== Clostridioides difficile secA2 Protein translocase subunit SecA 2 ==

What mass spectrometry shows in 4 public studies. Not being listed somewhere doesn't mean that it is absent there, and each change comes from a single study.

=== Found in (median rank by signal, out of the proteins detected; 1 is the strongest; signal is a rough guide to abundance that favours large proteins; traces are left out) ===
* cultured cells — no. 340 of 1600 (3 studies, 310 to 420)
* cultured cells (Clostridioides difficile with Agathobacter rectalis) — no. 390 of 1700 (1 study)

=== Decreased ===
* spores of Clostridioides difficile 630 vs vegetative cells of Clostridioides difficile 630 grown in culture | spores vs vegetative cells | 1.8× (n=3)